PDR16, SEC14 homolog 3 in Candida albicans

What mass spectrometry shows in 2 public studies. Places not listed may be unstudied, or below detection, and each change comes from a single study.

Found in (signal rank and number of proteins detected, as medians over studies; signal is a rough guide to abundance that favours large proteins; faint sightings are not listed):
- cultured cells | rank 2000 of 3800 (2 studies, 1700 to 2300)

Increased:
- 15 min copper stress vs before copper, wild type [Candida albicans cells]: 1.9-fold (n=3)
- 60 min copper stress vs before copper, wild type [Candida albicans cells]: 3-fold (n=2)